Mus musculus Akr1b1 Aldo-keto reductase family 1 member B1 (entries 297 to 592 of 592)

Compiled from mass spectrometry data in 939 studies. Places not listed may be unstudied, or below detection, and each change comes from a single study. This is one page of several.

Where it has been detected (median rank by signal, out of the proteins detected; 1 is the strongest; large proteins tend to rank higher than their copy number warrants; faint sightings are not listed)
* bone marrow-derived dendritic cells — rank 530 of 2900 (2 studies, 450 to 600)
* superior mesenteric artery — rank 490 of 2400 (1 study)
* gonadal adipose tissue — rank 790 of 6400 (1 study)
* cerebellum — rank 580 of 3400 (13 studies, middle half 460 to 800)
* neural stem cells — rank 600 of 3600 (4 studies, 270 to 1100)
* retina — rank 560 of 3100 (15 studies, middle half 450 to 640)
* embryonic cerebral cortex — rank 800 of 6200 (2 studies, 440 to 1200)
* nucleus accumbens — rank 420 of 1700 (4 studies, 230 to 600)
* cerebrospinal fluid — rank 340 of 1100 (7 studies, 170 to 500)
* tail tendon — rank 500 of 2300 (1 study)
* lacrimal gland — rank 400 of 1500 (1 study)
* motor cortex — rank 470 of 2100 (1 study)
* aortic arch — rank 430 of 1700 (3 studies, 170 to 460)
* cortical thymic epithelial cells — rank 570 of 2900 (1 study)
* dentate gyrus — rank 650 of 3800 (2 studies, 530 to 770)
* cortical GFP-negative cells — rank 710 of 3900 (2 studies, 510 to 910)
* colon crypt stem cells — rank 450 of 1600 (1 study)
* back skin — rank 680 of 3600 (1 study)
* dentate gyrus granule cell layer — rank 700 of 3700 (1 study)
* large intestine — rank 990 of 7300 (1 study)
* small intestine — rank 910 of 6000 (2 studies, 520 to 1300)
* urine — rank 520 of 2000 (1 study)
* colon enterocytes — rank 460 of 1500 (1 study)
* medial prefrontal cortex — rank 580 of 2400 (1 study)
* RIL-175 cells — rank 520 of 1900 (1 study)
* kidney cortex — rank 500 of 1700 (2 studies, 340 to 660)
* skeletal muscle fibers — rank 500 of 1700 (2 studies, 230 to 770)
* saliva — rank 660 of 2700 (1 study)
* colon absorptive progenitor cells — rank 510 of 1600 (1 study)
* Th17 cells — rank 860 of 4600 (2 studies, 280 to 1400)
* efferent mesenteric lymph — rank 240 of 350 (1 study)
* caudate putamen — rank 500 of 1500 (1 study)
* periodontal ligament — rank 300 of 500 (1 study)
* induced regulatory T cells — rank 820 of 3800 (1 study)
* ileum — rank 530 of 1600 (3 studies, 520 to 900)
* brain interstitial fluid — rank 300 of 510 (1 study)
* blood plasma — rank 460 of 1200 (4 studies, 410 to 710)
* forebrain excitatory neurons — rank 920 of 4700 (1 study)
* colon secretory progenitor cells — rank 460 of 1100 (1 study)
* colon epithelial cells — rank 970 of 4700 (5 studies, 530 to 1100)
* renal proximal tubule cells — rank 650 of 2000 (1 study)
* ascites — rank 550 of 1500 (2 studies, 480 to 620)
* lineage-negative bone marrow cells — rank 940 of 4000 (1 study)
* activated CD4+ T cells — rank 1000 of 4600 (2 studies, 820 to 1200)
* Purkinje cells — rank 800 of 2600 (1 study)
* MIN6 cells — rank 1200 of 5600 (2 studies, 300 to 2100)
* dendritic cells — rank 380 of 560 (1 study)
* medial forebrain bundle — rank 620 of 1500 (1 study)
* Hoxb8-derived neutrophils — rank 1100 of 3900 (1 study)
* ileum (Mus musculus with Schistosoma mansoni) — rank 560 of 1100 (1 study)
* liver — rank 1200 of 4800 (84 studies, middle half 920 to 1400)
* cardiac endothelial cells — rank 810 of 2100 (1 study)
* mixed forebrain culture — rank 1000 of 3300 (1 study)
* suprachiasmatic nucleus — rank 700 of 1500 (1 study)
* blood serum — rank 560 of 950 (2 studies, 430 to 700)
* hippocampal slice culture — rank 780 of 1800 (1 study)
* mini-oocytes — rank 1500 of 6000 (1 study)
* hippocampal CA pyramidal cell layer — rank 1200 of 3800 (1 study)
* Pfa1 embryonic fibroblasts — rank 850 of 1900 (1 study)
* cortical neurons (Mus musculus with West Nile virus) — rank 1400 of 4800 (1 study)
* Renca cells — rank 600 of 920 (1 study)
* liver-recruited macrophages — rank 1400 of 4600 (1 study)
* ventral mesencephalon — rank 800 of 1500 (1 study)
* rod photoreceptors — rank 690 of 1100 (1 study)
* small intestine epithelium — rank 1400 of 4200 (2 studies)
* cecal contents (microbial community with Mus musculus) — rank 910 of 1800 (1 study)
* colon epithelium (Mus musculus with Citrobacter rodentium) — rank 1900 of 6300 (1 study)
* intestinal crypts — rank 1700 of 3800 (2 studies, 980 to 2400)
* KP-1 cells — rank 2000 of 3600 (1 study)
* hippocampal graft (Homo sapiens with Mus musculus) — rank 2900 of 7600 (1 study)
* primary hepatocytes — rank 2400 of 4900 (2 studies, 1900 to 2900)
* hepatocytes — rank 3000 of 6600 (3 studies, 1600 to 3300)

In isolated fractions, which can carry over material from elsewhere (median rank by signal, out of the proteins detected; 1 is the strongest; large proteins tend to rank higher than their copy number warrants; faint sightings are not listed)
* mesothelial cells, cytosol — rank 10 of 4200 (1 study)
* gastrocnemius muscle, soluble fraction — rank 84 of 4300 (1 study)
* small intestinal epithelial cells, cytosol — rank 90 of 4900 (1 study)
* skeletal muscle, soluble fraction — rank 83 of 3100 (1 study)
* gonadal white adipocytes, culture medium — rank 130 of 6900 (1 study)
* MC38 cells, culture medium — rank 65 of 1800 (1 study)
* cancer-associated fibroblasts, culture medium — rank 95 of 3400 (1 study)
* bone marrow, cytoplasm — rank 150 of 7300 (1 study)
* stem cells, chromatin — rank 150 of 4300 (1 study)
* testis, 80S ribosomes — rank 86 of 1400 (1 study)
* embryonic stem cells, cytosol — rank 140 of 3300 (1 study)
* skeletal muscle, cytosol — rank 93 of 1500 (1 study)
* lung, nuclear extract — rank 210 of 7400 (1 study)
* embryonic fibroblasts, cytoplasm — rank 120 of 2000 (1 study)
* kidney, nuclear extract — rank 230 of 7200 (1 study)
* cortical neuron neurites, neurites — rank 190 of 4500 (1 study)
* bone marrow-derived macrophages, culture medium — rank 100 of 1200 (1 study)
* bone marrow neutrophils, neutrophil extracellular traps — rank 200 of 4600 (1 study)
* MIN6 cells, culture medium — rank 97 of 1100 (1 study)
* cerebral cortex, cytosol — rank 280 of 8200 (1 study)
* Melan-A cells, extracellular vesicles — rank 91 of 830 (1 study)
* pancreatic cancer cells, culture medium — rank 170 of 2800 (1 study)
* RAW264.7 cells, culture medium — rank 83 of 680 (1 study)
* heart left ventricle, soluble fraction — rank 200 of 3800 (1 study)
* hippocampus, cytosol — rank 290 of 7800 (1 study)
* primary myoblasts, cytoplasm — rank 200 of 3800 (1 study)
* C2C12 cells, cytoplasm — rank 280 of 6900 (1 study)
* lung, extracellular vesicles — rank 210 of 3600 (1 study)
* Renca cells, extracellular vesicles — rank 100 of 840 (1 study)
* astrocytes, culture medium — rank 220 of 3400 (1 study)
* hepatic stellate cells, cytosol — rank 220 of 3100 (1 study)
* Melan-a cells, culture medium — rank 120 of 850 (1 study)
* bone marrow neutrophils, neutrophil extracellular traps (Mus musculus with SFTS virus) — rank 280 of 4200 (1 study)
* 67NR cells, extracellular vesicles — rank 100 of 510 (1 study)
* C2C12 myotubes, culture medium — rank 160 of 1200 (1 study)
* mast cell intracellular traps, secretome — rank 100 of 440 (1 study)
* mast cells, secretome — rank 89 of 340 (1 study)
* 3T3-J2 fibroblasts, culture medium — rank 170 of 1100 (1 study)
* cortical neuron soma, soma — rank 390 of 5800 (1 study)
* mesothelial cells, membranes — rank 390 of 6000 (1 study)
* T-cell blasts, T-cell immunological synaptosomes — rank 290 of 3300 (1 study)
* Tm1 cells, culture medium — rank 160 of 940 (1 study)
* heart, membranes — rank 320 of 3800 (2 studies, 290 to 360)
* T cells, extracellular vesicles — rank 130 of 620 (1 study)
* dental epithelium, cytoplasm — rank 160 of 790 (1 study)
* prostate dorsolateral lobe, extracellular matrix — rank 190 of 1200 (1 study)
* lung, soluble fraction — rank 240 of 1900 (1 study)
* hippocampus, soluble fraction — rank 220 of 1500 (1 study)
* heart, decellularized extracellular matrix — rank 310 of 2600 (1 study)
* iKras PDAC cells, OOPS organic phase — rank 310 of 2600 (1 study)
* early differentiated embryonic stem cells, chromatin — rank 410 of 4200 (1 study)
* bone marrow-derived macrophages, extracellular vesicles — rank 190 of 830 (1 study)
* cytotoxic T cells, culture medium — rank 220 of 1000 (1 study)
* embryonic stem cells, chromatin — rank 420 of 3900 (4 studies, 200 to 1100)
* brain endothelial cells, extracellular vesicles — rank 470 of 4900 (1 study)
* 4T1 cells, extracellular vesicles — rank 230 of 1100 (1 study)
* brain microvessels, microvascular fragments — rank 690 of 9100 (1 study)
* MIN6 cells, extracellular vesicles — rank 240 of 1100 (1 study)
* small intestine, extracellular vesicles — rank 220 of 900 (1 study)
* Neuro-2a cells, soluble fraction — rank 260 of 1300 (1 study)
* cultured cancer cell lines, extracellular vesicles — rank 270 of 1400 (1 study)
* urinary bladder, integral membranes — rank 320 of 1800 (1 study)
* lung, insoluble fraction — rank 330 of 2000 (1 study)
* SCLC cells, extracellular vesicles — rank 370 of 2300 (1 study)
* dental epithelium, nucleus — rank 360 of 2000 (1 study)
* T-cell blasts, exosomes — rank 450 of 3100 (1 study)
* epiblast stem cells, chromatin — rank 520 of 4000 (1 study)
* bone marrow, membranes — rank 780 of 8500 (1 study)
* brain, extracellular vesicles — rank 390 of 2100 (3 studies, 100 to 1000)
* sciatic nerve, myelin — rank 280 of 1000 (1 study)
* embryonic fibroblasts, culture medium — rank 430 of 2300 (2 studies, 290 to 560)
* skeletal muscle, myofibrillar fraction — rank 300 of 1100 (1 study)
* brain endothelial cells, culture medium — rank 440 of 2000 (1 study)
* cortical cultures, culture medium (Mus musculus with Human alphaherpesvirus 1) — rank 490 of 2600 (1 study)
* 9091 pancreatic cancer cells, culture medium — rank 550 of 2700 (1 study)
* cortical cultures, culture medium — rank 540 of 2500 (1 study)
* cerebral cortex, synaptosomes — rank 880 of 6400 (2 studies, 600 to 1200)
* brain, synaptoneurosomes — rank 720 of 4300 (1 study)
* hippocampus, synaptosomes — rank 790 of 4900 (4 studies, 560 to 1200)
* striatum synaptosomes, synaptosomes — rank 590 of 2500 (1 study)
* brain and spinal cord, myelin — rank 790 of 4400 (1 study)
* embryonic fibroblasts, membranes — rank 730 of 3700 (1 study)
* heart, mitochondria — rank 610 of 2500 (2 studies, 570 to 640)
* hippocampus, P2 membrane fraction — rank 670 of 2900 (1 study)
* 8661 pancreatic cancer cells, culture medium — rank 650 of 2600 (1 study)
* frontal cortex, synaptosomes — rank 700 of 3000 (1 study)
* striatum, synaptosomes — rank 1100 of 7800 (1 study)
* synaptosomes — rank 720 of 3000 (1 study)
* E0771 LM2 cells, plasma membrane — rank 790 of 3300 (1 study)
* embryonic stem cells, nucleus — rank 1000 of 5400 (2 studies, 300 to 1800)
* inferior colliculus, synaptosome-enriched P2 fraction — rank 980 of 4700 (1 study)
* iKras PDAC cells, RNA-bound proteins (OOPS interface) — rank 740 of 2600 (1 study)
* cerebral cortex, synaptoneurosomes — rank 1400 of 8600 (1 study)
* liver, nuclear extract — rank 1300 of 6500 (1 study)
* brain, mitochondria — rank 910 of 3100 (1 study)
* liver, cytoplasm — rank 1400 of 6600 (1 study)
* pluripotent stem cells, chromatin — rank 1300 of 5600 (1 study)
* small intestinal epithelial cells, membranes — rank 1400 of 6400 (1 study)
* spinal cord, insoluble fraction — rank 1100 of 3800 (1 study)
* brown adipose tissue, mitochondria — rank 1100 of 4300 (1 study)
* liver, post-nuclear supernatant — rank 1100 of 3800 (1 study)

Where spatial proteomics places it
* cytosol — E14TG2a cells, RAW264.7 cells

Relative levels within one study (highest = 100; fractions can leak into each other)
* metaphase II oocytes 100, 8-cell embryo 100, 2-cell embryo 98, 1-cell embryo 97, down to blastocyst 37
* left ventricle 100, right ventricle 84, left atrium 45, right atrium 45
* podocytes 100, glomerular endothelial cells 58, mesangial cells 33
* kidney 100, brain 37, liver 20
* spleen 100, thymus 93, lung 68, kidney 5
* 4-cell embryo 100, morula 83, 8-cell embryo 82, late 2-cell embryo 82, down to blastocyst 30
* skeletal muscle 100, muscle-tendon junction 73, tendon 35
* microglia 100, cultured microglia 71, BV-2 cells 33
* kidney 100, brain 35, liver 26
* skeletal muscle 100, heart 80, subcutaneous white adipose tissue 29, gonadal adipose tissue 25, down to liver 4
* sciatic nerve 100, paw skin 19, dorsal root ganglion 16, dorsal spinal cord 12
* fractions of neural stem cells: cytosol 100, whole 44, nucleus 4
* cone photoreceptors 100, rod photoreceptors 34, retina 21
* fractions of 4T1 cells: small extracellular vesicles 100, large extracellular vesicles 75, motile vesicles 72, blebbisomes 51, down to 2800 g pellet 36

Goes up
* conditioned medium of lethally irradiated mouse 3T3-J2 fibroblast feeder cells | low-quality vs standard-quality feeder layer, medium at 16 h | 1.5× (n=3)
* secreted proteins in concentrated culture supernatant of mouse 9091 pancreatic cancer cells | trametinib plus nintedanib (3 days) vs untreated | 1.8× (n=3)
* secreted proteins in concentrated culture supernatant of mouse 9091 pancreatic cancer cells | trametinib plus nintedanib (7 days) vs untreated | 1.6× (n=3)
* blood plasma of C57BL/6 (Black) mice | 5 days after Trypanosoma brucei brucei infection vs before infection, in control Black mice | 4.4× (n=4)
* blood plasma of haptoglobin-knockout mice | 5 days after Trypanosoma brucei brucei infection vs before infection, in haptoglobin-knockout mice | 2.4× (n=4)
* interscapular brown adipose tissue of mice | high-fat diet vs normal chow diet | 1.6× (n=4)
* cultured mouse cells with wild-type ZNG1 | Beng50 vs untreated, wild-type cells | 1.8× (n=4)
* mouse embryonic fibroblasts and early iPSC colonies during reprogramming with Yamanaka factors | day 3 vs day 0 of reprogramming, wild-type | 2.4× (n=3)
* mouse embryonic fibroblasts and early iPSC colonies during reprogramming with Yamanaka factors | day 3 vs day 0 of reprogramming, CYLD-deficient | 2.3× (n=3)
* conditioned Opti-MEM medium (secretome) of doxycycline-induced Cas9 mouse embryonic fibroblasts | Dmxl1 and Dmxl2 double knockout vs control sgRNA | 1.9× (n=5)
* mouse E14Tg2a embryonic stem cells | epiblast-like stem cells (72 h) vs 2iL ground state | 1.6× (n=3)
* mouse E14Tg2a embryonic stem cells | 2iL to serum/LIF for 1 day vs 2iL | 2× (n=3)
* mouse E14Tg2a embryonic stem cells | 2iL to serum/LIF for 3 days vs 2iL | 2.2× (n=3)
* mouse E14Tg2a embryonic stem cells | 2iL to serum/LIF for 7 days vs 2iL | 1.6× (n=3)
* mouse E14Tg2a embryonic stem cells | CHIR99021 only (PD0325901 withdrawn) for 1 day vs 2iL | 1.6× (n=3)
* medium conditioned for 24 h by gonadal white adipose tissue adipocytes from high-fat-diet-fed mice | medium from Atg7 knockout adipocytes vs medium from wild type adipocytes, both on high-fat diet | 1.8× (n=4)
* mouse HL-1 cardiomyocyte cells | hypoxia (10% O2) 48 h vs normoxia | 2.3× (n=3)
* kidney of C57BL/6J mice | 4 weeks vs 1 week of age | 2.1× (n=10)
* kidney of mice with hepatocyte-specific Uox deletion and control mice | liver-specific Uox knockout vs control | 1.5× (n=6)
* whole lenses of postnatal day 30 C57BL/6J mice vs whole lenses of postnatal day 1 C57BL/6J mice | postnatal day 30 vs postnatal day 1, wild type | 1.4× (n=3)
* livers of adult female mice after 24 h fasting | hepatocyte Tsc1 knockout with RagA GTP vs wild type | 1.8× (n=4)
* liver of mice | advanced NASH (fibrotic) vs normal | 1.8× (n=8)
* liver of Ldlr-deficient mice | high-fat diet vs regular chow diet, 3 months | 2.8× (n=6)
* liver of Ldlr-deficient mice | high-fat diet vs regular chow diet, 6 months | 1.6× (n=6)
* cytoplasmic fraction of livers from 3-month-old C57BL/6 mice | hepatocyte-specific Atg7 knockout vs control | 4.4×
* cytoplasmic fraction of livers from 3-month-old C57BL/6 mice | hepatocyte Atg7 knockout with p62 S351A vs control | 2.9×
* cytoplasmic fraction of livers from 3-month-old C57BL/6 mice | hepatocyte Atg7 knockout with p62 T352A vs control | 2.5×
* quiescent primary lung fibroblasts from mice, grown to confluence in culture | 450 mOsm/l medium vs 350 mOsm/l control, both at 37 °C | 2.8× (n=2)
* mouse lung tumor-derived cells expressing Eml4-Alk variant 3 | lorlatinib vs DMSO | 3× (n=4)
* mouse embryonic fibroblast (MEF) cells | osmotic stress (sucrose 450 mosm/L, 24 h) vs control medium, both mock transfected | 18× (n=5)
* mouse embryonic fibroblast (MEF) cells | osmotic stress (sucrose 450 mosm/L, 24 h) vs control medium, both Bpgm knockdown | 20× (n=5)
* allograft tumors of mouse melanoma cells grown in C57BL/6 mice | Ndufs4 knockout vs non-targeting control | 1.8× (n=4)
* mouse MH22a hepatoma cells | tirapazamine-resistant subline (kept in 5 µM tirapazamine) vs parental line | 1.5× (n=3)
* oocytes isolated from mouse ovaries | postnatal day 5 vs day 2 | 1.7× (n=6)
* oocytes isolated from mouse ovaries | postnatal day 10 vs day 5 | 2.1× (n=6)
* oocytes isolated from mouse ovaries | postnatal day 15 vs day 10 | 2× (n=6)
* phagosomes isolated from RAW264.7 mouse macrophages | IFN-γ activation vs resting | 5.2× (n=3)
* sciatic nerve of C57BL/6J mice | 14-week-old vs 4-week-old females | 2.1× (n=3)
* spleen of C57BL/6J mice | 4 weeks vs 1 week of age | 2.2× (n=10)

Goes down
* primary B cells from mouse lymph nodes, activated in culture | LPS + IL-4 stimulation vs naive | 1.8× (n=3)
* primary B cells from mouse lymph nodes | activated vs naive | 1.6× (n=3)
* CD19+ B cells sorted from lymph nodes of adult C57BL/6 mice | LPS and IL-4 (24 h) vs naive | 1.7× (n=3)
* B cells purified from lymph nodes of adult C57BL/6 mice | anti-CD40 + IL-4 (40 h) vs naive | 2.3× (n=3)
* B cells purified from lymph nodes of adult C57BL/6 mice | anti-IgM (40 h) vs naive | 1.9× (n=3)
* B cells purified from lymph nodes of adult C57BL/6 mice | anti-IgM + anti-CD40 (40 h) vs naive | 2.3× (n=3)
* B cells purified from lymph nodes of adult C57BL/6 mice | anti-IgM + anti-CD40 + IL-4 (40 h) vs naive | 2.7× (n=3)
* B cells purified from lymph nodes of adult C57BL/6 mice | anti-IgM + IL-4 (40 h) vs naive | 2.5× (n=3)
* blastocysts from C57BL/6J female x PWK/PhJ male mice, cultured in vitro from 8-cell embryos vs full-grown oocytes of C57BL/6J female mice | blastocyst vs full-grown oocyte | 5.1× (n=2)
* single pre-implantation mouse embryos | mTOR inhibitor (5 days) vs normal E4.5 | 1.6× (n=4)
* bronchoalveolar lavage fluid of mice | LPS (48 h) vs unchallenged, wild type mice | 2.8×
* bronchoalveolar lavage fluid of mice | LPS (48 h) vs unchallenged, mannose receptor knockout mice | 3×
* C2C12 mouse myotubes | sorafenib vs DMSO | 2× (n=3)
* CD8+ T cells from wild-type mice | CD3/CD28 stimulation for 48 h vs not stimulated, Foxk1 knockout | 2.9× (n=4)
* cochleae of male BALB/c mice vs cochleae of adult male BALB/c mice | neonatal vs normal-hearing adult | 1.7× (n=3)
* decellularized extracellular matrix of colon from mice | DSS colitis day 80 vs healthy | 1.9× (n=5)
* EpCAM+ colonic epithelial cells sorted from distal colon of C57BL/6 mice | wild-type C. rodentium-attached cells (6 dpi) vs uninfected | 3.4× (n=3)
* EpCAM+ colonic epithelial cells sorted from distal colon of C57BL/6 mice | CRM12 C. rodentium-attached cells (6 dpi) vs uninfected | 2.9× (n=3)
* EpCAM+ colonic epithelial cells sorted from distal colon of C57BL/6 mice | C. rodentium-attached vs non-attached cells, CRM12 infection at 6 dpi | 1.3× (n=3)
* mouse embryonic fibroblasts and early iPSC colonies during reprogramming with Yamanaka factors | CYLD-deficient vs wild-type, day 3 of reprogramming | 2.3× (n=3)
* mouse embryonic fibroblasts and early iPSC colonies during reprogramming with Yamanaka factors | CYLD-deficient vs wild-type, day 4 of reprogramming | 3.1× (n=3)
* chromatin purified by SPACE from 46C mouse embryonic stem cells | 2i + LIF medium vs serum + LIF medium | 1.9× (n=2)
* 46C mouse embryonic stem cells | 2i + LIF medium vs serum + LIF medium | 1.6× (n=2)
* gastrocnemius muscle of adult male mice | COX10 knockout vs wild type | 2× (n=3)
* heart of young mice | cardiac-specific Cox10 knockout vs wild type | 1.5× (n=5)
* heart tissue of mice | Barth syndrome model vs wild type, both given solvent | 3.2× (n=3)
* hearts of mice | Rbm20-R636Q homozygous (DCM) vs wild type, both given PBS | 1.4× (n=4)
* heart of mice fed regular chow or nicotinamide riboside chow | Taz knockout vs wild type, both on regular chow | 1.7× (n=6)
* neutrophils differentiated from mouse Hoxb8 cells for 4 days vs mouse Hoxb8 cell-derived progenitors, before differentiation | day 4 neutrophils vs day 0 progenitors, control cells | 1.8× (n=3)
* RNA-crosslinked protein interface fraction (OOPS) of mouse iKras pancreatic ductal adenocarcinoma cells | Kras G12D induction (doxycycline 24 h) vs uninduced | 1.6× (n=6)
* intestinal epithelial cells isolated from the colon of mice | wild-type Citrobacter rodentium infection vs uninfected | 2.5× (n=2)
* oocyte-like cells (mini-oocytes) induced in culture from mouse embryonic stem cells vs fully grown oocytes collected from ovaries of mice | 4F mini-oocytes (day 21) vs in vivo fully grown oocytes | 9.9× (n=3)
* oocyte-like cells (mini-oocytes) induced in culture from mouse embryonic stem cells vs fully grown oocytes collected from ovaries of mice | 8F mini-oocytes (day 21) vs in vivo fully grown oocytes | 5.4× (n=3)
* naive CD4+ T cells purified from spleens of mice | 24 h activation with anti-CD3/CD28 vs resting, young mice | 1.9× (n=3)
* right ventricle of mice | Pkp2 conditional knockout vs control | 1.5× (n=5)
* flow-sorted splenic CD4+ T cells from Plasmodium chabaudi-infected mice at day 6 of infection | activated (CD11a-positive) vs control (CD11a-negative) CD4+ T cells, in wild-type mice | 2.7× (n=3)
* flow-sorted splenic CD4+ T cells from Plasmodium chabaudi-infected mice at day 6 of infection | activated (CD11a-positive) vs control (CD11a-negative) CD4+ T cells, in P2rx7 knockout mice | 3.5× (n=3)

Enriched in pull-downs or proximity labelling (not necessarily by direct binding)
* anti-FLAG pull-downs from crude mitochondria of colon of 13-week-old mice | Tfam-FLAG vs wild-type anti-FLAG pull-down, high-salt buffer | quantified only in FLAG high salt (n=4)
* anti-HA lysosome immunoprecipitates from mouse Neuro-2a neuroblastoma cells | TMEM192-3xHA anti-HA LysoIP vs untagged background, cells without human APOE | 12× (n=3)
* anti-HA lysosome immunoprecipitates from mouse Neuro-2a neuroblastoma cells | TMEM192-3xHA anti-HA LysoIP vs untagged background, cells expressing human APOE4 | 7× (n=3)

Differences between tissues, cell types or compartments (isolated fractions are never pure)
* Mus musculus | brain capillary fraction vs whole brain lysate | 5.1× lower (n=4)
* Mus musculus | tuft cells vs secretory progenitors and deep crypt secretory cells | 2.4× higher (n=3)
* Mus musculus | GFP-positive interneurons vs GFP-negative cells, both from sham mice | 1.8× lower (n=6)
* Mus musculus | GFP-positive interneurons vs GFP-negative cells, both sham | 2.6× lower (n=6)
* Mus musculus | dentate gyrus granule cells vs CA pyramidal cells | 2× higher (n=2)
* Mus musculus | distal vs proximal colon epithelium | 2× higher (n=4)
* FACS-sorted cells from mouse embryonic stem cell-derived gastruloids | RFP-positive vs reporter-negative cells | 1.6× lower (n=3)
* Mus musculus | kidney vs brain | 2.7× higher (n=2)
* Mus musculus | kidney vs brain | 2.8× higher (n=2)
* Mus musculus nuclear extract | kidney vs liver, ZT4 | 8.1× higher (n=3)
* Mus musculus nuclear extract | kidney vs liver, ZT7 | 6.2× higher (n=3)
* Mus musculus nuclear extract | kidney vs liver, ZT10 | 10× higher (n=3)
* heart tissue of mice | left atrium vs left ventricle | 2.2× lower (n=3)
* Mus musculus | liver vs brain | 1.8× lower (n=2)
* Mus musculus | liver vs brain | 1.4× lower (n=2)
* Mus musculus | lung vs kidney | 11× higher (n=3)
* Mus musculus membranes | lung vs liver | 8× higher (n=3)
* Mus musculus nuclear extract | lung vs liver, ZT7 | 9.9× higher (n=3)
* Mus musculus nuclear extract | lung vs liver, ZT10 | 2.4× higher (n=3)
* Mus musculus | mesangial cells vs endothelial cells | 1.8× lower (n=5)
* mouse neural stem cells | nucleus vs whole cell input | 11× lower (n=4)
* mouse neural stem cells | nucleus vs cytosol | 24× lower (n=4)
* Mus musculus | podocytes vs endothelial cells | 1.5× higher (n=5)
* Mus musculus | preCFU-E vs preMegE, both wild type | 1.8× lower (n=3)
* heart tissue of mice | right atrium vs right ventricle | 1.9× lower (n=3)
* Mus musculus | epithelial cell-enriched fraction vs whole jejunum tissue | 2.6× lower (n=9)
* soleus muscle of mice, dissected into parts | tendon vs central muscle | 3× lower (n=4)
* soleus muscle of mice, dissected into parts | tendon vs muscle-tendon junction | 2.1× lower (n=4)

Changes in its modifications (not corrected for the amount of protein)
* Y310 phosphotyrosine (P45376): mouse NMuMG mammary epithelial cells stably expressing the indicated construct | Fgfr2 lacking exon 18 vs full-length Fgfr2 | 2.7× higher (n=3)